# ACT1 Actin, Candida albicans

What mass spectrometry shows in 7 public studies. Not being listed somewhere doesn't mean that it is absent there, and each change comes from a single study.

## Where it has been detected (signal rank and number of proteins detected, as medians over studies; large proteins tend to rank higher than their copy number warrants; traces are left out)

• bone marrow-derived macrophages (Mus musculus with Candida albicans)  rank 34 of 9300 (1 study)
• cultured cells  rank 100 of 3400 (4 studies, 10 to 140)

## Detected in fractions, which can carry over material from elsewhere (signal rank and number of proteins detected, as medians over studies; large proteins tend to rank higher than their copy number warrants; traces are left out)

• biofilm, extracellular vesicles  rank 13 of 400 (1 study)
• cultured cells, mitochondria  rank 87 of 2000 (1 study)